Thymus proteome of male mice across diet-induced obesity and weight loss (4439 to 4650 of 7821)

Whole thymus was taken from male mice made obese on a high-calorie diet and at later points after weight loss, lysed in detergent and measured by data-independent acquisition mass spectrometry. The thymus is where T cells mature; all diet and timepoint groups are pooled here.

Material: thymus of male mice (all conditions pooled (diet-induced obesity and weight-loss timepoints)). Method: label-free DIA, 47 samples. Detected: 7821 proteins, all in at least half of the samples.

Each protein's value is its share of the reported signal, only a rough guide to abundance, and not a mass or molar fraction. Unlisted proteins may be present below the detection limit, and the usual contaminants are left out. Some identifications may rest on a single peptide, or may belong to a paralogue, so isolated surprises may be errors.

  Tbc1d2b – TBC1 domain family member 2B — 15 ppm
  Slc7a1 – High affinity cationic amino acid transporter 1 — 15 ppm
  Spty2d1 – Protein SPT2 homolog — 15 ppm
  Mak16 – Protein MAK16 homolog — 15 ppm
  Rbm28 – RNA-binding protein 28 — 15 ppm
  Smarcal1 – SWI/SNF-related matrix-associated actin-dependent regulator of chromatin subfamily A-like protein 1 — 15 ppm
  Septin4 – Septin-4 — 15 ppm
  Selenoi – Ethanolaminephosphotransferase 1 — 15 ppm
  Ddx50 – ATP-dependent RNA helicase DDX50 — 15 ppm
  Nudt4 – Diphosphoinositol polyphosphate phosphohydrolase 2 — 15 ppm
  Mrps7 – Small ribosomal subunit protein uS7m — 15 ppm
  Rbm4 – RNA-binding protein 4 — 15 ppm
  Brpf1 – Peregrin — 15 ppm
  Suv39h1 – Histone-lysine N-methyltransferase SUV39H1 — 15 ppm
  Tbpl1 – TATA box-binding protein-like 1 — 15 ppm
  Ints14 – Integrator complex subunit 14 — 15 ppm
  Vipas39 – Spermatogenesis-defective protein 39 homolog — 15 ppm
  Pdp1 – [Pyruvate dehydrogenase [acetyl-transferring]]-phosphatase 1, mitochondrial — 15 ppm
  Selenok – Selenoprotein K — 15 ppm
  Poglut3 – Protein O-glucosyltransferase 3 — 15 ppm
  Kctd1 – BTB/POZ domain-containing protein KCTD1 — 15 ppm
  Srl – Sarcalumenin — 15 ppm
  Znf518b – Zinc finger protein 518B — 15 ppm
  Chuk – Inhibitor of nuclear factor kappa-B kinase subunit alpha — 15 ppm
  Pcid2 – PCI domain-containing protein 2 — 15 ppm
  Rab5if – GEL complex subunit OPTI — 15 ppm
  Dnase2 – Deoxyribonuclease-2-alpha — 15 ppm
  P10404 – MLV-related proviral Env polyprotein — 15 ppm
  Llgl1 – Lethal(2) giant larvae protein homolog 1 — 15 ppm
  Virma – Protein virilizer homolog — 15 ppm
  Rtn4ip1 – NAD(P)H oxidoreductase RTN4IP1, mitochondrial — 15 ppm
  Smim11 – Small integral membrane protein 11 — 15 ppm
  Trmt1l – tRNA (guanine(27)-N(2))-dimethyltransferase — 15 ppm
  Nop14 – Nucleolar protein 14 — 15 ppm
  Nectin1 – Nectin-1 — 15 ppm
  Prr11 – Proline-rich protein 11 — 15 ppm
  Cnst – Consortin — 15 ppm
  Prg3 – Proteoglycan 3 — 15 ppm
  Aars2 – Alanine--tRNA ligase, mitochondrial — 15 ppm
  Mreg – Melanoregulin — 15 ppm
  Dok1 – Docking protein 1 — 15 ppm
  Paxbp1 – PAX3- and PAX7-binding protein 1 — 15 ppm
  Ing1 – Inhibitor of growth protein 1 — 15 ppm
  Nudt19 – Acyl-coenzyme A diphosphatase NUDT19 — 15 ppm
  Pofut1 – GDP-fucose protein O-fucosyltransferase 1 — 15 ppm
  Eif4enif1 – Eukaryotic translation initiation factor 4E transporter — 15 ppm
  Cog3 – Conserved oligomeric Golgi complex subunit 3 — 15 ppm
  Wipi2 – WD repeat domain phosphoinositide-interacting protein 2 — 15 ppm
  Hnmt – Histamine N-methyltransferase — 15 ppm
  Ap1s2 – AP-1 complex subunit sigma-2 — 15 ppm
  Smg8 – Nonsense-mediated mRNA decay factor SMG8 — 15 ppm
  Derpc – Decreased expression in renal and prostate cancer protein — 15 ppm
  Hdac6 – Protein deacetylase HDAC6 — 15 ppm
  Fabp1 – Fatty acid-binding protein, liver — 15 ppm
  Ube2o – (E3-independent) E2 ubiquitin-conjugating enzyme UBE2O — 15 ppm
  Itch – E3 ubiquitin-protein ligase Itchy — 15 ppm
  Kmt5b – Histone-lysine N-methyltransferase KMT5B — 15 ppm
  Stk3 – Serine/threonine-protein kinase 3 — 15 ppm
  Cog7 – Conserved oligomeric Golgi complex subunit 7 — 15 ppm
  Bend3 – BEN domain-containing protein 3 — 15 ppm
  Mark2 – Serine/threonine-protein kinase MARK2 — 15 ppm
  Svil – Supervillin — 15 ppm
  Csnk1d – Casein kinase I isoform delta — 15 ppm
  Dip2b – Disco-interacting protein 2 homolog B — 15 ppm
  Adcy4 – Adenylate cyclase type 4 — 15 ppm
  Tmem143 – Transmembrane protein 143 — 15 ppm
  Trim3 – Tripartite motif-containing protein 3 — 15 ppm
  Rabac1 – Prenylated Rab acceptor protein 1 — 14 ppm
  Poglut1 – Protein O-glucosyltransferase 1 — 14 ppm
  Ganc – Neutral alpha-glucosidase C — 14 ppm
  Cox20 – Cytochrome c oxidase assembly protein COX20, mitochondrial — 14 ppm
  Amfr – E3 ubiquitin-protein ligase AMFR — 14 ppm
  Mrtfb – Myocardin-related transcription factor B — 14 ppm
  Tcf3 – Transcription factor E2-alpha — 14 ppm
  Hip1r – Huntingtin-interacting protein 1-related protein — 14 ppm
  Commd7 – COMM domain-containing protein 7 — 14 ppm
  Slu7 – Pre-mRNA-splicing factor SLU7 — 14 ppm
  Dctn6 – Dynactin subunit 6 — 14 ppm
  Tsen15 – tRNA-splicing endonuclease subunit Sen15 — 14 ppm
  Col3a1 – Collagen alpha-1(III) chain — 14 ppm
  Nsmce3 – Non-structural maintenance of chromosomes element 3 homolog — 14 ppm
  Msto1 – Protein misato homolog 1 — 14 ppm
  Taf12 – Transcription initiation factor TFIID subunit 12 — 14 ppm
  Q8VE95 – UPF0598 protein C8orf82 homolog — 14 ppm
  Commd8 – COMM domain-containing protein 8 — 14 ppm
  Cpne2 – Copine-2 — 14 ppm
  Sdad1 – Protein SDA1 homolog — 14 ppm
  Prpf39 – Pre-mRNA-processing factor 39 — 14 ppm
  Galns – N-acetylgalactosamine-6-sulfatase — 14 ppm
  Ddx52 – Probable ATP-dependent RNA helicase DDX52 — 14 ppm
  Anks1a – Ankyrin repeat and SAM domain-containing protein 1A — 14 ppm
  Elovl5 – Very long chain fatty acid elongase 5 — 14 ppm
  Slco2a1 – Solute carrier organic anion transporter family member 2A1 — 14 ppm
  Dnah17 – Dynein axonemal heavy chain 17 — 14 ppm
  Fxyd1 – Phospholemman — 14 ppm
  Cep57 – Centrosomal protein of 57 kDa — 14 ppm
  Pan3 – PAN2-PAN3 deadenylation complex subunit Pan3 — 14 ppm
  Sel1l – Protein sel-1 homolog 1 — 14 ppm
  Wbp4 – WW domain-binding protein 4 — 14 ppm
  Pon1 – Serum paraoxonase/arylesterase 1 — 14 ppm
  Golga3 – Golgin subfamily A member 3 — 14 ppm
  Ovca2 – Esterase OVCA2 — 14 ppm
  Rab3d – Ras-related protein Rab-3D — 14 ppm
  Mtfr1l – Mitochondrial fission regulator 1-like — 14 ppm
  Fbp2 – Fructose-1,6-bisphosphatase isozyme 2 — 14 ppm
  Itgb3 – Integrin beta-3 — 14 ppm
  Enah – Protein enabled homolog — 14 ppm
  Ints8 – Integrator complex subunit 8 — 14 ppm
  Morc2a – ATPase MORC2A — 14 ppm
  Tmem230 – Transmembrane protein 230 — 14 ppm
  Rabgap1 – Rab GTPase-activating protein 1 — 14 ppm
  Mrps9 – Small ribosomal subunit protein uS9m — 14 ppm
  Abhd10 – Palmitoyl-protein thioesterase ABHD10, mitochondrial — 14 ppm
  Tent4b – Terminal nucleotidyltransferase 4B — 14 ppm
  Ift27 – Intraflagellar transport protein 27 homolog — 14 ppm
  Grsf1 – G-rich sequence factor 1 — 14 ppm
  Bod1l – Biorientation of chromosomes in cell division protein 1-like 1 — 14 ppm
  Cimip1 – Ciliary microtubule inner protein 1 — 14 ppm
  Siae – Sialate O-acetylesterase — 14 ppm
  Slamf1 – Signaling lymphocytic activation molecule — 14 ppm
  Zfp91 – E3 ubiquitin-protein ligase ZFP91 — 14 ppm
  Cyb5r1 – NADH-cytochrome b5 reductase 1 — 14 ppm
  Parp14 – Protein mono-ADP-ribosyltransferase PARP14 — 14 ppm
  Usp34 – Ubiquitin carboxyl-terminal hydrolase 34 — 14 ppm
  Nudt12 – NAD-capped RNA hydrolase NUDT12 — 14 ppm
  Chil3 – Chitinase-like protein 3 — 14 ppm
  Ptrhd1 – Putative peptidyl-tRNA hydrolase PTRHD1 — 14 ppm
  Ddx3y – ATP-dependent RNA helicase DDX3Y — 14 ppm
  Txnip – Thioredoxin-interacting protein — 14 ppm
  Sbno1 – Protein strawberry notch homolog 1 — 14 ppm
  Rbm34 – RNA-binding protein 34 — 14 ppm
  Osbpl2 – Oxysterol-binding protein-related protein 2 — 14 ppm
  Pus3 – tRNA pseudouridine(38/39) synthase — 14 ppm
  Znf280c – Zinc finger protein 280C — 14 ppm
  Arfgef1 – Brefeldin A-inhibited guanine nucleotide-exchange protein 1 — 14 ppm
  Arhgap11a – Rho GTPase-activating protein 11A — 14 ppm
  Terf1 – Telomeric repeat-binding factor 1 — 14 ppm
  Abcf3 – ATP-binding cassette sub-family F member 3 — 14 ppm
  Cab39l – Calcium-binding protein 39-like — 14 ppm
  Cep250 – Centrosome-associated protein CEP250 — 14 ppm
  Synj1 – Synaptojanin-1 — 14 ppm
  Sco2 – Protein SCO2 homolog, mitochondrial — 14 ppm
  Slc2a4 – Solute carrier family 2, facilitated glucose transporter member 4 — 14 ppm
  Gabpb2 – GA-binding protein subunit beta-2 — 14 ppm
  Rai1 – Retinoic acid-induced protein 1 — 14 ppm
  Q9CPS8 – Small membrane A-kinase anchor protein — 14 ppm
  Mrpl53 – Large ribosomal subunit protein mL53 — 14 ppm
  Thg1l – Probable tRNA(His) guanylyltransferase — 14 ppm
  Tmem256 – Transmembrane protein 256 — 14 ppm
  Snip1 – Smad nuclear-interacting protein 1 — 14 ppm
  Dnaaf10 – Dynein axonemal assembly factor 10 — 14 ppm
  Armt1 – Damage-control phosphatase ARMT1 — 14 ppm
  Igf2r – Cation-independent mannose-6-phosphate receptor — 14 ppm
  Urm1 – Ubiquitin-related modifier 1 — 14 ppm
  Saysd1 – SAYSvFN domain-containing protein 1 — 14 ppm
  Eea1 – Early endosome antigen 1 — 14 ppm
  Zbtb1 – Zinc finger and BTB domain-containing protein 1 — 14 ppm
  Shoc2 – Leucine-rich repeat protein SHOC-2 — 14 ppm
  Crbn – Protein cereblon — 14 ppm
  Ikzf2 – Zinc finger protein Helios — 14 ppm
  Ehbp1l1 – EH domain-binding protein 1-like protein 1 — 14 ppm
  Rptor – Regulatory-associated protein of mTOR — 14 ppm
  Vps33a – Vacuolar protein sorting-associated protein 33A — 14 ppm
  Grm1 – Metabotropic glutamate receptor 1 — 14 ppm
  Slc25a16 – Solute carrier family 25 member 16 — 14 ppm
  Cacul1 – CDK2-associated and cullin domain-containing protein 1 — 14 ppm
  Mgat1 – Alpha-1,3-mannosyl-glycoprotein 2-beta-N-acetylglucosaminyltransferase — 14 ppm
  Mmaa – Methylmalonic aciduria type A homolog, mitochondrial — 14 ppm
  Rnf185 – E3 ubiquitin-protein ligase RNF185 — 14 ppm
  Chchd1 – Small ribosomal subunit protein mS37 — 14 ppm
  Mif4gd – MIF4G domain-containing protein — 14 ppm
  Cps1 – Carbamoyl-phosphate synthase [ammonia], mitochondrial — 14 ppm
  Etnk1 – Ethanolamine kinase 1 — 14 ppm
  Ssbp2 – Single-stranded DNA-binding protein 2 — 14 ppm
  Eln – Elastin — 14 ppm
  Taf10 – Transcription initiation factor TFIID subunit 10 — 14 ppm
  Slc12a4 – Solute carrier family 12 member 4 — 14 ppm
  Med30 – Mediator of RNA polymerase II transcription subunit 30 — 14 ppm
  Kynu – Kynureninase — 14 ppm
  Cygb – Cytoglobin — 14 ppm
  Arih2 – E3 ubiquitin-protein ligase ARIH2 — 14 ppm
  Nadk – NAD kinase — 14 ppm
  Pole – DNA polymerase epsilon catalytic subunit A — 14 ppm
  Osbpl5 – Oxysterol-binding protein-related protein 5 — 14 ppm
  Nr2c2 – Nuclear receptor subfamily 2 group C member 2 — 14 ppm
  Sptlc1 – Serine palmitoyltransferase 1 — 14 ppm
  Inhca – Inhibitor of carbonic anhydrase — 14 ppm
  Akt2 – RAC-beta serine/threonine-protein kinase — 14 ppm
  Rgs19 – Regulator of G-protein signaling 19 — 14 ppm
  Dlgap4 – Disks large-associated protein 4 — 14 ppm
  Coa7 – Cytochrome c oxidase assembly factor 7 — 14 ppm
  Med20 – Mediator of RNA polymerase II transcription subunit 20 — 14 ppm
  Smarca2 – SWI/SNF-related matrix-associated actin-dependent regulator of chromatin subfamily A member 2 — 14 ppm
  Rbpj – Recombining binding protein suppressor of hairless — 14 ppm
  Arhgap8 – Rho GTPase-activating protein 8 — 14 ppm
  Wac – WW domain-containing adapter protein with coiled-coil — 14 ppm
  Entpd5 – Ectonucleoside triphosphate diphosphohydrolase 5 — 14 ppm
  Cactin – Splicing factor Cactin — 14 ppm
  Fadd – FAS-associated death domain protein — 14 ppm
  Bscl2 – Seipin — 14 ppm
  Ldb3 – LIM domain-binding protein 3 — 14 ppm
  Rufy1 – RUN and FYVE domain-containing protein 1 — 14 ppm
  Sult1a1 – Sulfotransferase 1A1 — 14 ppm
  Mtnd5 – NADH-ubiquinone oxidoreductase chain 5 — 14 ppm
  Dpp7 – Dipeptidyl peptidase 2 — 14 ppm
  Trip10 – Cdc42-interacting protein 4 — 13 ppm
  Ifit3 – Interferon-induced protein with tetratricopeptide repeats 3 — 13 ppm
  Ythdf2 – YTH domain-containing family protein 2 — 13 ppm
  Pbx1 – Pre-B-cell leukemia transcription factor 1 — 13 ppm
  Itgam – Integrin alpha-M — 13 ppm
  Mrps18a – Large ribosomal subunit protein mL66 — 13 ppm
  Mvb12a – Multivesicular body subunit 12A — 13 ppm